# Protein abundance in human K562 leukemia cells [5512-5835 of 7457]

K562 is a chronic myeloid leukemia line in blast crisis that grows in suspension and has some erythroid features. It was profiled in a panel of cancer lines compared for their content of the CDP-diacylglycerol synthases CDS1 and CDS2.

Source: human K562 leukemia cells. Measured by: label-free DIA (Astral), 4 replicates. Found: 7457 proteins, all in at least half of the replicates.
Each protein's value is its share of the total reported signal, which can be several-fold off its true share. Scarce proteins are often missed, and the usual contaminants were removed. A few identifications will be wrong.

5512. HEATR6 (HEAT repeat-containing protein 6) [5.9 ppm]
5513. SMYD4 (Protein-lysine N-methyltransferase SMYD4) [5.9 ppm, detected in 3 of 4]
5514. TBC1D31 (TBC1 domain family member 31) [5.9 ppm]
5515. FBXL12 (F-box/LRR-repeat protein 12) [5.9 ppm]
5516. CLEC16A (Protein CLEC16A) [5.9 ppm]
5517. GDF15 (Growth/differentiation factor 15) [5.9 ppm]
5518. MT-ATP6 (ATP synthase F(0) complex subunit a) [5.9 ppm]
5519. ISCA1 (Iron-sulfur cluster assembly 1 homolog, mitochondrial) [5.9 ppm]
5520. GNA14 (Guanine nucleotide-binding protein subunit alpha-14) [5.9 ppm]
5521. GTF3C6 (General transcription factor 3C polypeptide 6) [5.9 ppm]
5522. SFT2D3 (Vesicle transport protein SFT2C) [5.9 ppm]
5523. OCRL (Inositol polyphosphate 5-phosphatase OCRL) [5.9 ppm]
5524. USP28 (Ubiquitin carboxyl-terminal hydrolase 28) [5.9 ppm]
5525. MOB3A (MOB kinase activator 3A) [5.9 ppm]
5526. CCPG1 (Cell cycle progression protein 1) [5.9 ppm]
5527. UXS1 (UDP-glucuronic acid decarboxylase 1) [5.9 ppm]
5528. HMGN3 (High mobility group nucleosome-binding domain-containing protein 3) [5.9 ppm]
5529. MITF (Microphthalmia-associated transcription factor) [5.9 ppm, detected in 3 of 4]
5530. TXNL4B (Thioredoxin-like protein 4B) [5.9 ppm]
5531. FLYWCH1 (FLYWCH-type zinc finger-containing protein 1) [5.9 ppm]
5532. KAT5 (Histone acetyltransferase KAT5) [5.9 ppm]
5533. ZNF672 (Zinc finger protein 672) [5.9 ppm]
5534. ATG4C (Cysteine protease ATG4C) [5.9 ppm]
5535. MTERF4 (Transcription termination factor 4, mitochondrial) [5.9 ppm]
5536. SPDL1 (Protein Spindly) [5.9 ppm]
5537. OVCA2 (Esterase OVCA2) [5.9 ppm]
5538. BRMS1 (Breast cancer metastasis-suppressor 1) [5.8 ppm]
5539. PRNP (Major prion protein) [5.8 ppm]
5540. LRRC8D (Volume-regulated anion channel subunit LRRC8D) [5.8 ppm]
5541. C6orf89 (Bombesin receptor-activated protein C6orf89) [5.8 ppm]
5542. MAGEA9 (Melanoma-associated antigen 9) [5.8 ppm]
5543. TBC1D10A (TBC1 domain family member 10A) [5.8 ppm]
5544. ZFAND2B (AN1-type zinc finger protein 2B) [5.8 ppm]
5545. UCK1 (Uridine-cytidine kinase 1) [5.8 ppm]
5546. MGAT1 (Alpha-1,3-mannosyl-glycoprotein 2-beta-N-acetylglucosaminyltransferase) [5.8 ppm]
5547. TMCO6 (Transmembrane and coiled-coil domain-containing protein 6) [5.8 ppm]
5548. EVI5 (Ecotropic viral integration site 5 protein homolog) [5.8 ppm]
5549. AP4E1 (AP-4 complex subunit epsilon-1) [5.8 ppm]
5550. WDSUB1 (WD repeat, SAM and U-box domain-containing protein 1) [5.8 ppm]
5551. GTF3A (Transcription factor IIIA) [5.8 ppm]
5552. RRM2B (Ribonucleoside-diphosphate reductase subunit M2 B) [5.8 ppm, detected in 3 of 4]
5553. GNG12 (Guanine nucleotide-binding protein G(I)/G(S)/G(O) subunit gamma-12) [5.8 ppm]
5554. LRRC20 (Leucine-rich repeat-containing protein 20) [5.8 ppm]
5555. PIGU (GPI-anchor transamidase component PIGU) [5.8 ppm]
5556. STRADA (STE20-related kinase adapter protein alpha) [5.8 ppm]
5557. CNST (Consortin) [5.7 ppm]
5558. TRPC4AP (Short transient receptor potential channel 4-associated protein) [5.7 ppm]
5559. RNF5 (E3 ubiquitin-protein ligase RNF5) [5.7 ppm]
5560. WIPF2 (WAS/WASL-interacting protein family member 2) [5.7 ppm]
5561. KLHDC8B (Kelch domain-containing protein 8B) [5.7 ppm]
5562. TCP11L1 (T-complex protein 11-like protein 1) [5.7 ppm]
5563. SPATS2 (Spermatogenesis-associated serine-rich protein 2) [5.7 ppm]
5564. PNPLA2 (Patatin-like phospholipase domain-containing protein 2) [5.7 ppm]
5565. SLC44A2 (Choline transporter-like protein 2) [5.7 ppm]
5566. RFWD3 (E3 ubiquitin-protein ligase RFWD3) [5.7 ppm]
5567. KAT6A (Histone acetyltransferase KAT6A) [5.7 ppm]
5568. PHF1 (PHD finger protein 1) [5.7 ppm]
5569. MACC1 (Metastasis-associated in colon cancer protein 1) [5.7 ppm]
5570. DAG1 (Dystroglycan 1) [5.7 ppm]
5571. PTPN9 (Tyrosine-protein phosphatase non-receptor type 9) [5.7 ppm]
5572. WEE1 (Wee1-like protein kinase) [5.7 ppm]
5573. LLGL1 (Lethal(2) giant larvae protein homolog 1) [5.7 ppm]
5574. PPP2CB (Serine/threonine-protein phosphatase 2A catalytic subunit beta isoform) [5.7 ppm]
5575. KIF3B (Kinesin-like protein KIF3B) [5.7 ppm]
5576. PAAT (ATPase PAAT) [5.6 ppm]
5577. TUBGCP5 (Gamma-tubulin complex component 5) [5.6 ppm]
5578. ARAP3 (Arf-GAP with Rho-GAP domain, ANK repeat and PH domain-containing protein 3) [5.6 ppm]
5579. SGTB (Small glutamine-rich tetratricopeptide repeat-containing protein beta) [5.6 ppm]
5580. PHKA2 (Phosphorylase b kinase regulatory subunit alpha, liver isoform) [5.6 ppm]
5581. OIP5 (Protein Mis18-beta) [5.6 ppm]
5582. MAN1A1 (Mannosyl-oligosaccharide 1,2-alpha-mannosidase IA) [5.6 ppm]
5583. MTSS2 (Protein MTSS 2) [5.6 ppm]
5584. OPTN (Optineurin) [5.6 ppm]
5585. HMBOX1 (Homeobox-containing protein 1) [5.6 ppm]
5586. CIR1 (Corepressor interacting with RBPJ 1) [5.6 ppm]
5587. SEC22A (Vesicle-trafficking protein SEC22a) [5.6 ppm, detected in 3 of 4]
5588. CTIF (CBP80/20-dependent translation initiation factor) [5.6 ppm]
5589. FAT3 (Protocadherin Fat 3) [5.6 ppm, detected in 2 of 4]
5590. ZNHIT1 (Zinc finger HIT domain-containing protein 1) [5.6 ppm]
5591. NDOR1 (NADPH-dependent diflavin oxidoreductase 1) [5.6 ppm]
5592. SUMO1 (Small ubiquitin-related modifier 1) [5.6 ppm, detected in 3 of 4]
5593. SRC (Proto-oncogene tyrosine-protein kinase Src) [5.6 ppm]
5594. RNASEH1 (Ribonuclease H1) [5.6 ppm]
5595. B3GALT6 (Beta-1,3-galactosyltransferase 6) [5.6 ppm]
5596. PPP1R14C (Protein phosphatase 1 regulatory subunit 14C) [5.5 ppm]
5597. MORF4L1 (Mortality factor 4-like protein 1) [5.5 ppm]
5598. E2F3 (Transcription factor E2F3) [5.5 ppm]
5599. ERCC5 (DNA excision repair protein ERCC-5) [5.5 ppm]
5600. AP1S2 (AP-1 complex subunit sigma-2) [5.5 ppm]
5601. BIN3 (Bridging integrator 3) [5.5 ppm]
5602. RPUSD4 (Pseudouridylate synthase RPUSD4, mitochondrial) [5.5 ppm]
5603. MGA (MAX gene-associated protein) [5.5 ppm]
5604. STK38L (Serine/threonine-protein kinase 38-like) [5.5 ppm]
5605. C17orf75 (Protein Njmu-R1) [5.5 ppm]
5606. SBF1 (Myotubularin-related protein 5) [5.5 ppm]
5607. GID8 (Glucose-induced degradation protein 8 homolog) [5.5 ppm]
5608. ARV1 (Protein ARV1) [5.5 ppm]
5609. PYROXD1 (Pyridine nucleotide-disulfide oxidoreductase domain-containing protein 1) [5.5 ppm]
5610. ZZEF1 (Zinc finger ZZ-type and EF-hand domain-containing protein 1) [5.5 ppm]
5611. DCAF15 (DDB1- and CUL4-associated factor 15) [5.5 ppm]
5612. VHL (von Hippel-Lindau disease tumor suppressor) [5.5 ppm]
5613. TBC1D20 (TBC1 domain family member 20) [5.5 ppm]
5614. BICD1 (Protein bicaudal D homolog 1) [5.5 ppm]
5615. ARID3B (AT-rich interactive domain-containing protein 3B) [5.5 ppm]
5616. TMUB2 (Transmembrane and ubiquitin-like domain-containing protein 2) [5.5 ppm]
5617. UGT8 (2-hydroxyacylsphingosine 1-beta-galactosyltransferase) [5.5 ppm]
5618. PIAS1 (E3 SUMO-protein ligase PIAS1) [5.5 ppm]
5619. BUB1 (Mitotic checkpoint serine/threonine-protein kinase BUB1) [5.5 ppm]
5620. TMEM168 (Transmembrane protein 168) [5.5 ppm]
5621. SPPL2A (Signal peptide peptidase-like 2A) [5.5 ppm]
5622. ZNF281 (Zinc finger protein 281) [5.5 ppm]
5623. SKP2 (S-phase kinase-associated protein 2) [5.5 ppm]
5624. LAMB1 (Laminin subunit beta-1) [5.5 ppm]
5625. SULT1A1 (Sulfotransferase 1A1) [5.4 ppm, detected in 3 of 4]
5626. UVRAG (UV radiation resistance-associated gene protein) [5.4 ppm]
5627. PPIL3 (Peptidyl-prolyl cis-trans isomerase-like 3) [5.4 ppm]
5628. EXOC3L2 (Exocyst complex component 3-like protein 2) [5.4 ppm]
5629. MDK (Midkine) [5.4 ppm]
5630. UEVLD (Ubiquitin-conjugating enzyme E2 variant 3) [5.4 ppm, detected in 3 of 4]
5631. TMEM120B (Transmembrane protein 120B) [5.4 ppm]
5632. CBX2 (Chromobox protein homolog 2) [5.4 ppm]
5633. GPN3 (GPN-loop GTPase 3) [5.4 ppm]
5634. COA5 (Cytochrome c oxidase assembly factor 5) [5.4 ppm]
5635. PDZD11 (PDZ domain-containing protein 11) [5.4 ppm]
5636. TRPT1 (tRNA 2'-phosphotransferase 1) [5.4 ppm]
5637. GMEB2 (Glucocorticoid modulatory element-binding protein 2) [5.4 ppm]
5638. RNF41 (E3 ubiquitin-protein ligase NRDP1) [5.4 ppm]
5639. ARNT (Aryl hydrocarbon receptor nuclear translocator) [5.4 ppm]
5640. ENOSF1 (Mitochondrial enolase superfamily member 1) [5.3 ppm]
5641. TMEM177 (Transmembrane protein 177) [5.3 ppm]
5642. STK11 (Serine/threonine-protein kinase STK11) [5.3 ppm]
5643. MAP4K5 (Mitogen-activated protein kinase kinase kinase kinase 5) [5.3 ppm, detected in 3 of 4]
5644. VPS13D (Intermembrane lipid transfer protein VPS13D) [5.3 ppm]
5645. FIRRM (FIGNL1-interacting regulator of recombination and mitosis) [5.3 ppm]
5646. ARHGEF11 (Rho guanine nucleotide exchange factor 11) [5.3 ppm]
5647. CHD7 (Chromodomain-helicase-DNA-binding protein 7) [5.3 ppm]
5648. PGS1 (CDP-diacylglycerol--glycerol-3-phosphate 3-phosphatidyltransferase, mitochondrial) [5.3 ppm]
5649. C1orf198 (Uncharacterized protein C1orf198) [5.3 ppm]
5650. CENPI (Centromere protein I) [5.3 ppm]
5651. TSC1 (Hamartin) [5.3 ppm]
5652. GIGYF1 (GRB10-interacting GYF protein 1) [5.3 ppm]
5653. GTPBP8 (GTP-binding protein 8) [5.3 ppm]
5654. RCHY1 (RING finger and CHY zinc finger domain-containing protein 1) [5.3 ppm]
5655. CDK8 (Cyclin-dependent kinase 8) [5.3 ppm]
5656. TESC (Calcineurin B homologous protein 3) [5.2 ppm]
5657. CDKN2C (Cyclin-dependent kinase 4 inhibitor C) [5.2 ppm]
5658. AMZ2 (Archaemetzincin-2) [5.2 ppm]
5659. FLVCR1 (Choline/ethanolamine transporter FLVCR1) [5.2 ppm]
5660. AUH (Methylglutaconyl-CoA hydratase, mitochondrial) [5.2 ppm]
5661. TPRN (Taperin) [5.2 ppm]
5662. CREBBP (CREB-binding protein) [5.2 ppm]
5663. SUV39H1 (Histone-lysine N-methyltransferase SUV39H1) [5.2 ppm]
5664. ULK3 (Serine/threonine-protein kinase ULK3) [5.2 ppm]
5665. SNCA (Alpha-synuclein) [5.2 ppm]
5666. RSPRY1 (RING finger and SPRY domain-containing protein 1) [5.2 ppm]
5667. DNA2 (DNA replication ATP-dependent helicase/nuclease DNA2) [5.2 ppm]
5668. ILRUN (Protein ILRUN) [5.2 ppm]
5669. PDP1 ([Pyruvate dehydrogenase [acetyl-transferring]]-phosphatase 1, mitochondrial) [5.2 ppm]
5670. ARHGAP15 (Rho GTPase-activating protein 15) [5.2 ppm, detected in 3 of 4]
5671. STK10 (Serine/threonine-protein kinase 10) [5.2 ppm]
5672. TRAPPC6B (Trafficking protein particle complex subunit 6B) [5.2 ppm]
5673. TANGO6 (Transport and Golgi organization protein 6 homolog) [5.2 ppm]
5674. TTC5 (Tetratricopeptide repeat protein 5) [5.2 ppm]
5675. ESCO2 (N-acetyltransferase ESCO2) [5.2 ppm]
5676. HIF1AN (Hypoxia-inducible factor 1-alpha inhibitor) [5.2 ppm]
5677. TDP1 (Tyrosyl-DNA phosphodiesterase 1) [5.2 ppm]
5678. CT45A8/CT45A9/CT45A2 (Cancer/testis antigen family 45 member A8) [5.2 ppm, detected in 3 of 4]
5679. ALG11 (GDP-Man:Man(3)GlcNAc(2)-PP-Dol alpha-1,2-mannosyltransferase) [5.2 ppm]
5680. CST3 (Cystatin-C) [5.2 ppm]
5681. TNIP1 (TNFAIP3-interacting protein 1) [5.1 ppm]
5682. FERMT2 (Fermitin family homolog 2) [5.1 ppm]
5683. ATF7IP (Activating transcription factor 7-interacting protein 1) [5.1 ppm]
5684. PEX19 (Peroxisomal biogenesis factor 19) [5.1 ppm]
5685. PPCDC (Phosphopantothenoylcysteine decarboxylase) [5.1 ppm]
5686. ARHGAP45 (Rho GTPase-activating protein 45) [5.1 ppm]
5687. SNTA1 (Alpha-1-syntrophin) [5.1 ppm]
5688. SKA2 (Spindle and kinetochore-associated protein 2) [5.1 ppm, detected in 2 of 4]
5689. NEK3 (Serine/threonine-protein kinase Nek3) [5.1 ppm]
5690. CD33 (Myeloid cell surface antigen CD33) [5.1 ppm]
5691. FEM1B (Protein fem-1 homolog B) [5.1 ppm]
5692. C1orf50 (Uncharacterized protein C1orf50) [5.1 ppm]
5693. URGCP (Up-regulator of cell proliferation) [5.1 ppm]
5694. ZBTB21 (Zinc finger and BTB domain-containing protein 21) [5.1 ppm]
5695. BIRC5 (Baculoviral IAP repeat-containing protein 5) [5.1 ppm]
5696. PUS7L (Pseudouridylate synthase PUS7L) [5.1 ppm]
5697. NFX1 (Transcriptional repressor NF-X1) [5.1 ppm]
5698. DECR2 (Peroxisomal 2,4-dienoyl-CoA reductase [(3E)-enoyl-CoA-producing]) [5.1 ppm, detected in 3 of 4]
5699. PHKA1 (Phosphorylase b kinase regulatory subunit alpha, skeletal muscle isoform) [5.1 ppm]
5700. SLC12A9 (Solute carrier family 12 member 9) [5.1 ppm]
5701. GSKIP (GSK3B-interacting protein) [5.1 ppm]
5702. COX17 (Cytochrome c oxidase copper chaperone) [5.1 ppm]
5703. PSMB9 (Proteasome subunit beta type-9) [5.1 ppm]
5704. TAF5L (TAF5-like RNA polymerase II p300/CBP-associated factor-associated factor 65 kDa subunit 5L) [5.1 ppm]
5705. TBC1D22B (TBC1 domain family member 22B) [5 ppm]
5706. SYNJ1 (Synaptojanin-1) [5 ppm]
5707. DIS3L2 (DIS3-like exonuclease 2) [5 ppm]
5708. WDR7 (WD repeat-containing protein 7) [5 ppm]
5709. LRRC8C (Volume-regulated anion channel subunit LRRC8C) [5 ppm]
5710. MTMR2 (Phosphatidylinositol-3,5-bisphosphate 3-phosphatase MTMR2) [5 ppm]
5711. PIP4P1 (Type 1 phosphatidylinositol 4,5-bisphosphate 4-phosphatase) [5 ppm]
5712. SPG7 (Mitochondrial inner membrane m-AAA protease component paraplegin) [5 ppm]
5713. TAF8 (Transcription initiation factor TFIID subunit 8) [5 ppm]
5714. KIF18B (Kinesin-like protein KIF18B) [5 ppm]
5715. ADAR (Double-stranded RNA-specific adenosine deaminase) [5 ppm]
5716. MRTFB (Myocardin-related transcription factor B) [5 ppm]
5717. ANKRD11 (Ankyrin repeat domain-containing protein 11) [5 ppm]
5718. PIK3CA (Phosphatidylinositol 4,5-bisphosphate 3-kinase catalytic subunit alpha isoform) [5 ppm]
5719. YBEY (Endoribonuclease YbeY) [5 ppm]
5720. SRR (Serine racemase) [5 ppm]
5721. CENPL (Centromere protein L) [5 ppm]
5722. MSMO1 (Methylsterol monooxygenase 1) [5 ppm]
5723. ATP11A (Phospholipid-transporting ATPase IH) [5 ppm]
5724. ZFP36L2 (mRNA decay activator protein ZFP36L2) [5 ppm]
5725. KANK2 (KN motif and ankyrin repeat domain-containing protein 2) [5 ppm, detected in 3 of 4]
5726. TMEM259 (Membralin) [5 ppm]
5727. HOOK2 (Protein Hook homolog 2) [5 ppm]
5728. TYW1 (S-adenosyl-L-methionine-dependent tRNA 4-demethylwyosine synthase TYW1) [5 ppm]
5729. MCOLN3 (Mucolipin-3) [5 ppm, detected in 2 of 4]
5730. CHCHD6 (MICOS complex subunit MIC25) [5 ppm]
5731. BRF1 (Transcription factor IIIB 90 kDa subunit) [5 ppm]
5732. MTM1 (Myotubularin) [5 ppm]
5733. CIAO3 (Cytosolic iron-sulfur assembly component 3) [4.9 ppm]
5734. TTF1 (Transcription termination factor 1) [4.9 ppm]
5735. TRIM38 (E3 ubiquitin-protein ligase TRIM38) [4.9 ppm]
5736. MLLT10 (Protein AF-10) [4.9 ppm]
5737. ABITRAM (Protein Abitram) [4.9 ppm]
5738. KLHL7 (Kelch-like protein 7) [4.9 ppm]
5739. TSC2 (Tuberin) [4.9 ppm]
5740. SELENOT (Thioredoxin reductase-like selenoprotein T) [4.9 ppm]
5741. ZDHHC3 (Palmitoyltransferase ZDHHC3) [4.9 ppm]
5742. LRCH1 (Leucine-rich repeat and calponin homology domain-containing protein 1) [4.9 ppm, detected in 3 of 4]
5743. P4HA2 (Prolyl 4-hydroxylase subunit alpha-2) [4.9 ppm]
5744. DPY19L3 (Protein C-mannosyl-transferase DPY19L3) [4.9 ppm]
5745. JADE2 (E3 ubiquitin-protein ligase Jade-2) [4.9 ppm]
5746. PRR11 (Proline-rich protein 11) [4.9 ppm]
5747. CENPP (Centromere protein P) [4.9 ppm]
5748. AGAP1 (Arf-GAP with GTPase, ANK repeat and PH domain-containing protein 1) [4.9 ppm]
5749. MTNAP1 (Mitochondrial nucleoid-associated protein 1) [4.9 ppm]
5750. SLC6A6 (Sodium- and chloride-dependent taurine transporter) [4.9 ppm]
5751. ZSWIM8 (Zinc finger SWIM domain-containing protein 8) [4.9 ppm]
5752. C5orf24 (UPF0461 protein C5orf24) [4.9 ppm]
5753. WRAP73 (WD repeat-containing protein WRAP73) [4.9 ppm]
5754. METTL17 (Ribosome assembly protein METTL17, mitochondrial) [4.9 ppm]
5755. CHTF8 (Chromosome transmission fidelity protein 8 homolog) [4.9 ppm]
5756. MFN1 (Mitofusin-1) [4.8 ppm]
5757. ZFYVE21 (Zinc finger FYVE domain-containing protein 21) [4.8 ppm]
5758. CDK17 (Cyclin-dependent kinase 17) [4.8 ppm]
5759. VIL1 (Villin-1) [4.8 ppm, detected in 3 of 4]
5760. FAM210B (Protein FAM210B, mitochondrial) [4.8 ppm]
5761. PMS2 (Mismatch repair endonuclease PMS2) [4.8 ppm]
5762. DMXL1 (DmX-like protein 1) [4.8 ppm]
5763. CLCN5 (H(+)/Cl(-) exchange transporter 5) [4.8 ppm, detected in 3 of 4]
5764. CCDC85C (Coiled-coil domain-containing protein 85C) [4.8 ppm]
5765. ALKBH7 (Alpha-ketoglutarate-dependent dioxygenase alkB homolog 7, mitochondrial) [4.8 ppm]
5766. BLTP3B (Bridge-like lipid transfer protein family member 3B) [4.8 ppm]
5767. POLR1H (DNA-directed RNA polymerase I subunit RPA12) [4.8 ppm]
5768. NEXN (Nexilin) [4.8 ppm, detected in 3 of 4]
5769. DCAF10 (DDB1- and CUL4-associated factor 10) [4.8 ppm]
5770. ECHDC3 (Enoyl-CoA hydratase domain-containing protein 3, mitochondrial) [4.8 ppm]
5771. MICB (MHC class I polypeptide-related sequence B) [4.8 ppm]
5772. NAGLU (Alpha-N-acetylglucosaminidase) [4.8 ppm]
5773. EPB41L5 (Band 4.1-like protein 5) [4.8 ppm]
5774. ITFG2 (KICSTOR complex protein ITFG2) [4.8 ppm]
5775. AP4M1 (AP-4 complex subunit mu-1) [4.8 ppm]
5776. HECTD4 (Probable E3 ubiquitin-protein ligase HECTD4) [4.8 ppm]
5777. FBXO11 (F-box only protein 11) [4.8 ppm]
5778. CRIP2 (Cysteine-rich protein 2) [4.7 ppm, detected in 3 of 4]
5779. PCDHA10 (Protocadherin alpha-10) [4.7 ppm, detected in 2 of 4]
5780. LZTS2 (Leucine zipper putative tumor suppressor 2) [4.7 ppm]
5781. CRTC2 (CREB-regulated transcription coactivator 2) [4.7 ppm]
5782. NOTCH1 (Neurogenic locus notch homolog protein 1) [4.7 ppm]
5783. HROB (Homologous recombination OB-fold protein) [4.7 ppm]
5784. SLC2A3 (Solute carrier family 2, facilitated glucose transporter member 3) [4.7 ppm]
5785. TMEM50A (Transmembrane protein 50A) [4.7 ppm]
5786. STRIP1 (Striatin-interacting protein 1) [4.7 ppm]
5787. PRMT9 (Protein arginine N-methyltransferase 9) [4.7 ppm]
5788. MTHFSD (Methenyltetrahydrofolate synthase domain-containing protein) [4.7 ppm]
5789. RNF168 (E3 ubiquitin-protein ligase RNF168) [4.7 ppm]
5790. UAP1L1 (UDP-N-acetylhexosamine pyrophosphorylase-like protein 1) [4.7 ppm]
5791. CPNE2 (Copine-2) [4.7 ppm]
5792. USP20 (Ubiquitin carboxyl-terminal hydrolase 20) [4.7 ppm]
5793. SFR1 (Swi5-dependent recombination DNA repair protein 1 homolog) [4.7 ppm]
5794. LEPR (Leptin receptor) [4.7 ppm]
5795. ERN1 (Serine/threonine-protein kinase/endoribonuclease IRE1) [4.7 ppm]
5796. ANGEL2 (Protein angel homolog 2) [4.7 ppm]
5797. ADAT3 (Probable inactive tRNA-specific adenosine deaminase-like protein 3) [4.7 ppm]
5798. TRIM14 (Tripartite motif-containing protein 14) [4.7 ppm]
5799. BLTP2 (Bridge-like lipid transfer protein family member 2) [4.7 ppm]
5800. ELF2 (ETS-related transcription factor Elf-2) [4.7 ppm]
5801. WNK4 (Serine/threonine-protein kinase WNK4) [4.7 ppm]
5802. GDAP1 (Ganglioside-induced differentiation-associated protein 1) [4.6 ppm]
5803. PIK3R1 (Phosphatidylinositol 3-kinase regulatory subunit alpha) [4.6 ppm]
5804. CALCOCO1 (Calcium-binding and coiled-coil domain-containing protein 1) [4.6 ppm]
5805. TRAPPC9 (Trafficking protein particle complex subunit 9) [4.6 ppm]
5806. POU2F1 (POU domain, class 2, transcription factor 1) [4.6 ppm]
5807. D2HGDH (D-2-hydroxyglutarate dehydrogenase, mitochondrial) [4.6 ppm]
5808. ATP6V0D2 (V-type proton ATPase subunit d 2) [4.6 ppm]
5809. NUFIP1 (FMR1-interacting protein NUFIP1) [4.6 ppm]
5810. TBC1D17 (TBC1 domain family member 17) [4.6 ppm]
5811. MIF4GD (MIF4G domain-containing protein) [4.6 ppm]
5812. ARRB2 (Beta-arrestin-2) [4.6 ppm]
5813. FANCA (Fanconi anemia group A protein) [4.6 ppm]
5814. HPS6 (BLOC-2 complex member HPS6) [4.6 ppm]
5815. BRIP1 (Fanconi anemia group J protein) [4.6 ppm]
5816. SEMA4C (Semaphorin-4C) [4.6 ppm]
5817. ALKBH8 (tRNA (carboxymethyluridine(34)-5-O)-methyltransferase ALKBH8) [4.6 ppm]
5818. SLC27A5 (Long-chain fatty acid transport protein 5) [4.6 ppm, detected in 2 of 4]
5819. GOLGA1 (Golgin subfamily A member 1) [4.6 ppm]
5820. ATRAID (All-trans retinoic acid-induced differentiation factor) [4.6 ppm]
5821. PSD4 (PH and SEC7 domain-containing protein 4) [4.6 ppm]
5822. NKIRAS2 (NF-kappa-B inhibitor-interacting Ras-like protein 2) [4.6 ppm]
5823. TOMM40L (Mitochondrial import receptor subunit TOM40B) [4.6 ppm]
5824. ZMYM1 (Zinc finger MYM-type protein 1) [4.6 ppm]
5825. PLCG2 (1-phosphatidylinositol 4,5-bisphosphate phosphodiesterase gamma-2) [4.6 ppm]
5826. UQCC6 (Ubiquinol-cytochrome c reductase complex assembly factor 6) [4.6 ppm, detected in 3 of 4]
5827. TCAF2 (TRPM8 channel-associated factor 2) [4.6 ppm]
5828. ACTR6 (Actin-related protein 6) [4.6 ppm]
5829. PLAG1 (Zinc finger protein PLAG1) [4.6 ppm, detected in 2 of 4]
5830. GSTM2 (Glutathione S-transferase Mu 2) [4.6 ppm, detected in 3 of 4]
5831. CHCHD5 (Coiled-coil-helix-coiled-coil-helix domain-containing protein 5) [4.6 ppm]
5832. PLBD1 (Phospholipase B-like 1) [4.5 ppm]
5833. SPNS1 (Protein spinster homolog 1) [4.5 ppm]
5834. H6PD (GDH/6PGL endoplasmic bifunctional protein) [4.5 ppm]
5835. SDHAF1 (Succinate dehydrogenase assembly factor 1, mitochondrial) [4.5 ppm]